**Liver small molecules in male C57BL/6N mice fed conventional versus high-oleic Plenish soybean oil diets**

Male C57BL/6N mice were fed from weaning for 24 weeks on high-fat diets in which about half the fat was coconut oil and the rest was soybean oil. The soybean oil was either conventional, which is rich in the omega-6 linoleic acid, or Plenish, a genetically modified variety low in linoleic acid and high in oleic acid. Liver extracts were compared by gas chromatography–mass spectrometry.

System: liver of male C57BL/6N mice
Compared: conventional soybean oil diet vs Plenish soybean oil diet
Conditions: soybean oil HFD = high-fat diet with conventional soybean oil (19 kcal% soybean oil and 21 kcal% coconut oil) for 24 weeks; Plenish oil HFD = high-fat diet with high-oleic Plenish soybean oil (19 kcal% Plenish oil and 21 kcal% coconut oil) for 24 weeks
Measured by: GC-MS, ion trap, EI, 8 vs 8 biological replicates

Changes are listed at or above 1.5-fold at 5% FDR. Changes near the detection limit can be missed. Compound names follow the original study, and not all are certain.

Of 127 compounds compared, 1 was higher and 1 lower in “soybean oil HFD” than in “Plenish oil HFD”.

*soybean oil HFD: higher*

| compound | fold change | replicates agreeing |
| --- | --- | --- |
| Linoleic acid | 4.4-fold | 8/8 |

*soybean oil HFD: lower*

| compound | fold change | replicates agreeing |
| --- | --- | --- |
| Oleic acid | 2.8-fold | 8/8 |

Linoleic acid is higher and oleic acid lower on conventional soybean oil, mirroring how the two oils differ. Oleic acid in livers of coconut oil- and chow-fed mice resembles the conventional soybean oil group, so for oleic acid it is the Plenish diet that stands out.